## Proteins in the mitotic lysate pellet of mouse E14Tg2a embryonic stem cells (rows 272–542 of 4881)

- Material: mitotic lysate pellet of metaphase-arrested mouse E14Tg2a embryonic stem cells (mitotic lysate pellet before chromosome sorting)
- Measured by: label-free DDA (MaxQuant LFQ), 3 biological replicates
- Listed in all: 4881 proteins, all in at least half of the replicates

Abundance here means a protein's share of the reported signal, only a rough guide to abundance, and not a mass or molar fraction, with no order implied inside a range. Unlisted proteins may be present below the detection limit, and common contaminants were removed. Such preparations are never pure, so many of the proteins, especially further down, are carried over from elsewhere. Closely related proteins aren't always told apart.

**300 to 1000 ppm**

| gene | description | known location |
| --- | --- | --- |
| Abce1 | ATP-binding cassette sub-family E member 1 | cytoplasm and mitochondrion |
| Abcf2 | ATP-binding cassette sub-family F member 2 |  |
| Acin1 | Apoptotic chromatin condensation inducer in the nucleus | nucleus and nucleoplasm |
| Acly | ATP-citrate synthase | cytoplasm and cytosol |
| Actbl2 | Beta-actin-like protein 2 | cytoplasm and cytoskeleton |
| Actn1 | Alpha-actinin-1 | cytoplasm and cytoskeleton |
| Afdn | Afadin | cell junction and adherens junction |
| Ahctf1 | Protein ELYS | chromosome and centromere |
| Ahcy | Adenosylhomocysteinase | cytoplasm and melanosome |
| Aldh2 | Aldehyde dehydrogenase, mitochondrial | mitochondrion |
| Alpl | Alkaline phosphatase, tissue-nonspecific isozyme | cell membrane and extracellular vesicle membrane |
| Anp32a | Acidic leucine-rich nuclear phosphoprotein 32 family member A | nucleus and cytoplasm |
| Anp32b | Acidic leucine-rich nuclear phosphoprotein 32 family member B | nucleus |
| Apex1 | DNA repair nuclease/redox regulator APEX1 | nucleus and nucleolus |
| Arhgap11a | Rho GTPase-activating protein 11A | nucleus |
| Asns | Asparagine synthetase [glutamine-hydrolyzing] |  |
| Ass1 | Argininosuccinate synthase | cytoplasm and cytosol |
| Atic | Bifunctional purine biosynthesis protein ATIC | cytoplasm and cytosol |
| Atp1a1 | Sodium/potassium-transporting ATPase subunit alpha-1 | cell membrane and basolateral cell membrane |
| Atp2a2 | Sarcoplasmic/endoplasmic reticulum calcium ATPase 2 | endoplasmic reticulum and sarcoplasmic reticulum membrane |
| Atxn2l | Ataxin-2-like protein | membrane and cytoplasm |
| Baz1b | Tyrosine-protein kinase BAZ1B | nucleus |
| Bclaf1 | Bcl-2-associated transcription factor 1 | cytoplasm and nucleus |
| Bop1 | Ribosome biogenesis protein BOP1 | nucleus and nucleolus |
| C1qbp | Complement component 1 Q subcomponent-binding protein, mitochondrial | mitochondrion and nucleus |
| Cad | Multifunctional protein CAD | cytoplasm and nucleus |
| Calu | Calumenin | endoplasmic reticulum and Golgi |
| Cand1 | Cullin-associated NEDD8-dissociated protein 1 | cytoplasm and nucleus |
| Capzb | F-actin-capping protein subunit beta | cytoplasm and cytoskeleton |
| Cbx1 | Chromobox protein homolog 1 | nucleus |
| Cbx3 | Chromobox protein homolog 3 | nucleus |
| Cbx5 | Chromobox protein homolog 5 | nucleus and chromosome |
| Ccar1 | Cell division cycle and apoptosis regulator protein 1 | cytoplasm and perinuclear region |
| Cct7 | T-complex protein 1 subunit eta | cytoplasm |
| Cdc5l | Cell division cycle 5-like protein | nucleus and cytoplasm |
| Cdca8 | Borealin | nucleus and nucleolus |
| Cdh1 | Cadherin-1 | cell junction and adherens junction |
| Cdk5rap2 | CDK5 regulatory subunit-associated protein 2 | cytoplasm and cytoskeleton |
| Cgn | Cingulin | cell junction and tight junction |
| Chchd3 | MICOS complex subunit Mic19 | mitochondrion and cytoplasm |
| Chd7 | Chromodomain-helicase-DNA-binding protein 7 | nucleus |
| Ckap4 | Cytoskeleton-associated protein 4 | endoplasmic reticulum and cell membrane |
| Ckb | Creatine kinase B-type | cytoplasm and cytosol |
| Clta | Clathrin light chain A | cytoplasmic vesicle membrane and membrane |
| Csnk2a1 | Casein kinase II subunit alpha | nucleus |
| Cttn | Src substrate cortactin | cytoplasm and cytoskeleton |
| Cubn | Cubilin | apical cell membrane and cell membrane |
| Cul4b | Cullin-4B | cytoplasm and nucleus |
| Dab2 | Disabled homolog 2 | cytoplasmic vesicle and clathrin-coated vesicle membrane |
| Ddb1 | DNA damage-binding protein 1 | cytoplasm and nucleus |
| Ddx17 | Probable ATP-dependent RNA helicase DDX17 | nucleus and nucleolus |
| Ddx18 | ATP-dependent RNA helicase DDX18 | nucleus and nucleolus |
| Ddx20 | Probable ATP-dependent RNA helicase DDX20 | cytoplasm and nucleus |
| Ddx27 | Probable ATP-dependent RNA helicase DDX27 | nucleus and nucleolus |
| Ddx39a | ATP-dependent RNA helicase DDX39A | nucleus and cytoplasm |
| Dhx15 | ATP-dependent RNA helicase DHX15 | nucleus and nucleolus |
| Dhx30 | ATP-dependent RNA helicase DHX30 | cytoplasm and mitochondrion |
| Dnaja1 | DnaJ homolog subfamily A member 1 | membrane and cytoplasm |
| Dnaja2 | DnaJ homolog subfamily A member 2 | membrane |
| Dnmt3b | DNA (cytosine-5)-methyltransferase 3B | nucleus |
| Dnmt3l | DNA (cytosine-5)-methyltransferase 3-like | nucleus |
| Dnttip2 | Deoxynucleotidyltransferase terminal-interacting protein 2 | nucleus and nucleolus |
| Dock6 | Dedicator of cytokinesis protein 6 | cytoplasm and perinuclear region |
| Eftud2 | 116 kDa U5 small nuclear ribonucleoprotein component | nucleus |
| Eif2s2 | Eukaryotic translation initiation factor 2 subunit 2 | cytoplasm and cytosol |
| Eif3a | Eukaryotic translation initiation factor 3 subunit A | cytoplasm and cytoskeleton |
| Eif3b | Eukaryotic translation initiation factor 3 subunit B | cytoplasm and stress granule |
| Eif3c | Eukaryotic translation initiation factor 3 subunit C | cytoplasm |
| Eif3l | Eukaryotic translation initiation factor 3 subunit L | cytoplasm |
| Eif4g1 | Eukaryotic translation initiation factor 4 gamma 1 | cytoplasm and nucleus |
| Eif5b | Eukaryotic translation initiation factor 5B | cytoplasm |
| Elavl1 | ELAV-like protein 1 | cytoplasm and nucleus |
| Eprs1 | Bifunctional glutamate/proline--tRNA ligase | cytoplasm and cytosol |
| Ezr | Ezrin | apical cell membrane and cell projection |
| Farsb | Phenylalanine--tRNA ligase beta subunit | cytoplasm |
| Fbl | rRNA 2'-O-methyltransferase fibrillarin | nucleus and nucleolus |
| Fkbp3 | Peptidyl-prolyl cis-trans isomerase FKBP3 | nucleus |
| Fkbp4 | Peptidyl-prolyl cis-trans isomerase FKBP4 | cytoplasm and cytosol |
| Fn1 | Fibronectin | secreted and extracellular space |
| Ftsj3 | pre-rRNA 2'-O-ribose RNA methyltransferase FTSJ3 | nucleus and nucleolus |
| Fus | RNA-binding protein FUS | nucleus |
| Fxr2 | RNA-binding protein FXR2 | cytoplasm and cytoplasmic ribonucleoprotein granule |
| Gart | Trifunctional purine biosynthetic protein adenosine-3 |  |
| Gcn1 | Stalled ribosome sensor GCN1 | cytoplasm |
| Gigyf2 | GRB10-interacting GYF protein 2 |  |
| Glrx3 | Glutaredoxin-3 | cytoplasm and cytosol |
| Glud1 | Glutamate dehydrogenase 1, mitochondrial | mitochondrion and endoplasmic reticulum |
| Got2 | Aspartate aminotransferase, mitochondrial | mitochondrion and cell membrane |
| Gpi | Glucose-6-phosphate isomerase | cytoplasm and secreted |
| Gtpbp4 | GTP-binding protein 4 | nucleus and nucleolus |
| Gtse1 | G2 and S phase-expressed protein 1 | cytoplasm and cytoskeleton |
| H1-5 | Histone H1.5 | nucleus and chromosome |
| Hdac1 | Histone deacetylase 1 | nucleus |
| Hdgf | Hepatoma-derived growth factor | nucleus and cytoplasm |
| Hdgfl2 | Hepatoma-derived growth factor-related protein 2 | cytoplasm and nucleus |
| Hk2 | Hexokinase-2 | mitochondrion and cytoplasm |
| Hmgb1 | High mobility group protein B1 | nucleus and cytoplasm |
| Hnrnpa0 | Heterogeneous nuclear ribonucleoprotein A0 | nucleus |
| Hnrnpdl | Heterogeneous nuclear ribonucleoprotein D-like | nucleus and cytoplasm |
| Hnrnph1 | Heterogeneous nuclear ribonucleoprotein H | nucleus and nucleoplasm |
| Hsph1 | Heat shock protein 105 kDa | cytoplasm and nucleus |
| Hyou1 | Hypoxia up-regulated protein 1 | endoplasmic reticulum |
| Iars1 | Isoleucine--tRNA ligase, cytoplasmic | cytoplasm and cytosol |
| Igf2bp3 | Insulin-like growth factor 2 mRNA-binding protein 3 | nucleus and cytoplasm |
| Ilf3 | Interleukin enhancer-binding factor 3 | nucleus and nucleolus |
| Impdh2 | Inosine-5'-monophosphate dehydrogenase 2 | cytoplasm and nucleus |
| Jup | Junction plakoglobin | cell junction and adherens junction |
| Kars1 | Lysine--tRNA ligase | cytoplasm and cytosol |
| Khdrbs1 | KH domain-containing, RNA-binding, signal transduction-associated protein 1 | nucleus and cytoplasm |
| Lap3 | Cytosol aminopeptidase | cytoplasm |
| Larp1 | La-related protein 1 | cytoplasm and cytoplasmic granule |
| Lars1 | Leucine--tRNA ligase, cytoplasmic | cytoplasm |
| Las1l | Ribosomal biogenesis protein LAS1L | nucleus and nucleolus |
| Lbr | Delta(14)-sterol reductase LBR | nucleus and cytoplasm |
| Lrp2 | Low-density lipoprotein receptor-related protein 2 | apical cell membrane and endosome lumen |
| Lrpap1 | Alpha-2-macroglobulin receptor-associated protein | rough endoplasmic reticulum lumen and endoplasmic reticulum |
| Lrpprc | Leucine-rich PPR motif-containing protein, mitochondrial | mitochondrion and nucleus |
| Lyar | Cell growth-regulating nucleolar protein | nucleus and nucleolus |
| Macf1 | Microtubule-actin cross-linking factor 1, isoforms 1/2/3/4 | cytoplasm and cytoskeleton |
| Mat2a | S-adenosylmethionine synthase isoform type-2 |  |
| Mcm2 | DNA replication licensing factor MCM2 | nucleus and chromosome |
| Mcm4 | DNA replication licensing factor MCM4 | nucleus and chromosome |
| Mcm5 | DNA replication licensing factor MCM5 | nucleus and chromosome |
| Mcm6 | DNA replication licensing factor MCM6 | nucleus and chromosome |
| Mcm7 | DNA replication licensing factor MCM7 | nucleus and chromosome |
| Mif | Macrophage migration inhibitory factor | secreted and cytoplasm |
| Mov10 | Putative helicase MOV-10 | cytoplasm and p-body |
| Mphosph10 | U3 small nucleolar ribonucleoprotein protein MPP10 | nucleus and nucleolus |
| Mrto4 | mRNA turnover protein 4 homolog | nucleus and nucleolus |
| Msh2 | DNA mismatch repair protein Msh2 | nucleus and chromosome |
| Mta2 | Metastasis-associated protein MTA2 | nucleus |
| Myo1e | Unconventional myosin-Ie | cytoplasm and cell junction |
| Myo5a | Unconventional myosin-Va |  |
| Nars1 | Asparagine--tRNA ligase, cytoplasmic | cytoplasm |
| Nat10 | RNA cytidine acetyltransferase | nucleus and nucleolus |
| Ncapd2 | Condensin complex subunit 1 | nucleus and cytoplasm |
| Nedd4 | E3 ubiquitin-protein ligase NEDD4 | cytoplasm and nucleus |
| Nid2 | Nidogen-2 | secreted and extracellular space |
| Nme1 | Nucleoside diphosphate kinase A | cytoplasm and nucleus |
| Nob1 | RNA-binding protein NOB1 | nucleus |
| Nop14 | Nucleolar protein 14 | nucleus and nucleolus |
| Nop16 | Nucleolar protein 16 | nucleus and nucleolus |
| Nop2 | 28S rRNA (cytosine-C(5))-methyltransferase | nucleus and nucleolus |
| Nudc | Nuclear migration protein nudC | cytoplasm and cytoskeleton |
| Nufip2 | FMR1-interacting protein NUFIP2 | nucleus and cytoplasm |
| Nup133 | Nuclear pore complex protein Nup133 | nucleus and nuclear pore complex |
| Nup93 | Nuclear pore complex protein Nup93 | nucleus and nuclear pore complex |
| Nvl | Nuclear valosin-containing protein-like | nucleus and nucleolus |
| Paics | Bifunctional phosphoribosylaminoimidazole carboxylase/phosphoribosylaminoimidazole succinocarboxamide synthetase |  |
| Pcbp2 | Poly(rC)-binding protein 2 | nucleus and cytoplasm |
| Pdcd11 | Protein RRP5 homolog | nucleus and nucleolus |
| Pdhb | Pyruvate dehydrogenase E1 component subunit beta, mitochondrial | mitochondrion |
| Pdia4 | Protein disulfide-isomerase A4 | endoplasmic reticulum and melanosome |
| Pdia6 | Protein disulfide-isomerase A6 | endoplasmic reticulum and cell membrane |
| Peg3 | Paternally-expressed gene 3 protein | nucleus and cytoplasm |
| Pelp1 | Proline-, glutamic acid- and leucine-rich protein 1 | nucleus and nucleolus |
| Pes1 | Pescadillo homolog | nucleus and nucleolus |
| Phb1 | Prohibitin 1 | mitochondrion and nucleus |
| Plekha7 | Pleckstrin homology domain-containing family A member 7 | cell junction and adherens junction |
| Ppa1 | Inorganic pyrophosphatase | cytoplasm |
| Ppp2ca | Serine/threonine-protein phosphatase 2A catalytic subunit alpha isoform | cytoplasm and nucleus |
| Ppp2r1a | Serine/threonine-protein phosphatase 2A 65 kDa regulatory subunit A alpha isoform | cytoplasm and nucleus |
| Prdx4 | Peroxiredoxin-4 | cytoplasm and endoplasmic reticulum |
| Prdx6 | Peroxiredoxin-6 | cytoplasm and lysosome |
| Prpf19 | Pre-mRNA-processing factor 19 | nucleus and nucleoplasm |
| Prpf40a | Pre-mRNA-processing factor 40 homolog A | nucleus |
| Prrc2c | Protein PRRC2C | cytoplasm and stress granule |
| Psip1 | PC4 and SFRS1-interacting protein | nucleus |
| Psmc1 | 26S proteasome regulatory subunit 4 | cytoplasm and nucleus |
| Psmc3 | 26S proteasome regulatory subunit 6A | cytoplasm and nucleus |
| Psmc6 | 26S proteasome regulatory subunit 10B | cytoplasm and nucleus |
| Psmd1 | 26S proteasome non-ATPase regulatory subunit 1 |  |
| Psmd11 | 26S proteasome non-ATPase regulatory subunit 11 |  |
| Psmd2 | 26S proteasome non-ATPase regulatory subunit 2 |  |
| Ptges3 | Prostaglandin E synthase 3 | cytoplasm |
| Pum3 | Pumilio homolog 3 | nucleus and nucleolus |
| Rab1a | Ras-related protein Rab-1A | Golgi and endoplasmic reticulum |
| Racgap1 | Rac GTPase-activating protein 1 | nucleus and cytoplasm |
| Rai14 | Ankycorbin | cytoplasm and cytoskeleton |
| Raly | RNA-binding protein Raly | nucleus |
| Ranbp1 | Ran-specific GTPase-activating protein |  |
| Rars1 | Arginine--tRNA ligase, cytoplasmic | cytoplasm and cytosol |
| Rbbp7 | Histone-binding protein RBBP7 | nucleus |
| Rbm14 | RNA-binding protein 14 | nucleus and nucleolus |
| Rbm3 | RNA-binding protein 3 | nucleus and cytoplasm |
| Rbm39 | RNA-binding protein 39 | nucleus |
| Rcc2 | Protein RCC2 | nucleus and nucleolus |
| Rcn1 | Reticulocalbin-1 | endoplasmic reticulum |
| Rif1 | Telomere-associated protein RIF1 | nucleus and chromosome |
| Rpl22 | Large ribosomal subunit protein eL22 | cytoplasm |
| Rpl22l1 | Ribosomal protein eL22-like 1 |  |
| Rpl30 | Large ribosomal subunit protein eL30 | cytoplasm |
| Rpl35 | Large ribosomal subunit protein uL29 | cytoplasm |
| Rpl35a | Large ribosomal subunit protein eL33 | cytoplasm |
| Rpl36a | Large ribosomal subunit protein eL42 | cytoplasm |
| Rpn1 | Dolichyl-diphosphooligosaccharide--protein glycosyltransferase subunit 1 | endoplasmic reticulum |
| Rps15a | Small ribosomal subunit protein uS8 | cytoplasm and nucleus |
| Rps21 | Small ribosomal subunit protein eS21 | cytoplasm and cytosol |
| Rps24 | Small ribosomal subunit protein eS24 | cytoplasm and nucleus |
| Rps27 | Small ribosomal subunit protein eS27 | cytoplasm and nucleus |
| Rrp12 | RRP12-like protein | nucleus and nucleolus |
| Rrp1b | Ribosomal RNA processing protein 1 homolog B | nucleus and nucleolus |
| Rrs1 | Ribosome biogenesis regulatory protein homolog | nucleus and nucleolus |
| Rtcb | RNA-splicing ligase RtcB homolog | nucleus and cytoplasm |
| Ruvbl2 | RuvB-like 2 | nucleus and nucleoplasm |
| Sdha | Succinate dehydrogenase [ubiquinone] flavoprotein subunit, mitochondrial | mitochondrion |
| Senp3 | Sentrin-specific protease 3 | nucleus and nucleolus |
| Sf3b1 | Splicing factor 3B subunit 1 | nucleus |
| Sf3b3 | Splicing factor 3B subunit 3 | nucleus |
| Sfpq | Splicing factor, proline- and glutamine-rich | nucleus and cytoplasm |
| Sgo2a | Shugoshin 2A | nucleus and chromosome |
| Sipa1l1 | Signal-induced proliferation-associated 1-like protein 1 | cytoplasm and cytoskeleton |
| Skp1 | S-phase kinase-associated protein 1 |  |
| Skt | Sickle tail protein | cytoplasm and cytoskeleton |
| Slc25a3 | Solute carrier family 25 member 3 | mitochondrion |
| Slc2a3 | Solute carrier family 2, facilitated glucose transporter member 3 | cell membrane and perikaryon |
| Slc3a2 | Amino acid transporter heavy chain SLC3A2 | apical cell membrane and cell membrane |
| Smarca4 | SWI/SNF-related matrix-associated actin-dependent regulator of chromatin subfamily A member 4 | nucleus |
| Smarcc1 | SWI/SNF complex subunit SMARCC1 | nucleus and cytoplasm |
| Smc3 | Structural maintenance of chromosomes protein 3 | nucleus and chromosome |
| Smc4 | Structural maintenance of chromosomes protein 4 | nucleus and cytoplasm |
| Snd1 | Staphylococcal nuclease domain-containing protein 1 | cytoplasm and nucleus |
| Snrpd2 | Small nuclear ribonucleoprotein Sm D2 | cytoplasm and cytosol |
| Snu13 | NHP2-like protein 1 | nucleus and nucleolus |
| Son | Protein SON | nucleus |
| Srrm1 | Serine/arginine repetitive matrix protein 1 | nucleus |
| Srsf2 | Serine/arginine-rich splicing factor 2 | nucleus and nucleoplasm |
| St13 | Hsc70-interacting protein | cytoplasm |
| Strap | Serine-threonine kinase receptor-associated protein | cytoplasm and nucleus |
| Sub1 | Activated RNA polymerase II transcriptional coactivator p15 | nucleus |
| Tagln2 | Transgelin-2 |  |
| Tardbp | TAR DNA-binding protein 43 | nucleus and cytoplasm |
| Tbl3 | Transducin beta-like protein 3 | nucleus and nucleolus |
| Tcof1 | Treacle protein | nucleus and nucleolus |
| Tex10 | Testis-expressed protein 10 | nucleus and nucleolus |
| Tln1 | Talin-1 | cell projection and ruffle membrane |
| Tmod3 | Tropomodulin-3 | cytoplasm and cytoskeleton |
| Tmpo | Lamina-associated polypeptide 2, isoforms alpha/zeta | nucleus and chromosome |
| Tmsb10 | Thymosin beta-10 | cytoplasm and cytoskeleton |
| Top1 | DNA topoisomerase 1 | nucleus and nucleolus |
| Top2b | DNA topoisomerase 2-beta | nucleus and nucleolus |
| Tpm4 | Tropomyosin alpha-4 chain | cytoplasm and cytoskeleton |
| Tpr | Nucleoprotein TPR | nucleus and nuclear pore complex |
| Trap1 | Heat shock protein 75 kDa, mitochondrial | mitochondrion |
| Trim71 | E3 ubiquitin-protein ligase TRIM71 | cytoplasm and p-body |
| Trip12 | E3 ubiquitin-protein ligase TRIP12 | nucleus and nucleoplasm |
| Tubb2b | Tubulin beta-2B chain | cytoplasm and cytoskeleton |
| Txn | Thioredoxin | nucleus and cytoplasm |
| U2af1 | Splicing factor U2AF 35 kDa subunit | nucleus |
| Uba2 | SUMO-activating enzyme subunit 2 | cytoplasm and nucleus |
| Ube2n | Ubiquitin-conjugating enzyme E2 N | nucleus and cytoplasm |
| Uhrf1 | E3 ubiquitin-protein ligase UHRF1 | nucleus |
| Utf1 | Undifferentiated embryonic cell transcription factor 1 | nucleus |
| Utp14a | U3 small nucleolar RNA-associated protein 14 homolog A | nucleus and nucleolus |
| Utp15 | U3 small nucleolar RNA-associated protein 15 homolog | nucleus and nucleolus |
| Utp20 | Small subunit processome component 20 homolog | nucleus and nucleolus |
| Vars1 | Valine--tRNA ligase |  |
| Vdac2 | Non-selective voltage-gated ion channel VDAC2 | mitochondrion and membrane |
| Vdac3 | Non-selective voltage-gated ion channel VDAC3 | mitochondrion and membrane |
| Wdr18 | WD repeat-containing protein 18 | nucleus and nucleolus |
| Wdr43 | WD repeat-containing protein 43 | nucleus and nucleolus |
| Xpo1 | Exportin-1 | cytoplasm and nucleus |
| Ywhag | 14-3-3 protein gamma | cytoplasm and cytosol |

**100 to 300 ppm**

| gene | description | known location |
| --- | --- | --- |
| Adnp | Activity-dependent neuroprotector homeobox protein | nucleus and chromosome |
| Dkc1 | H/ACA ribonucleoprotein complex subunit DKC1 | nucleus and nucleolus |
| Ktn1 | Kinectin | endoplasmic reticulum |
| Psmd7 | 26S proteasome non-ATPase regulatory subunit 7 |  |
| Samm50 | Sorting and assembly machinery component 50 homolog | mitochondrion and cytoplasm |
| Srrt | Serrate RNA effector molecule homolog | nucleus and nucleoplasm |
| Uqcrc1 | Cytochrome b-c1 complex subunit 1, mitochondrial | mitochondrion |
| Wdr12 | Ribosome biogenesis protein WDR12 | nucleus and nucleolus |